# PC O-32:4

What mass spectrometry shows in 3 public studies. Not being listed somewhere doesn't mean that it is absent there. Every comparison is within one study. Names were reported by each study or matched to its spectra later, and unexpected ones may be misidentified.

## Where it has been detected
hepatocytes (Homo sapiens); 1 study
MIA PaCa-2 cells (Homo sapiens); 1 study
lung (Mus musculus); 1 study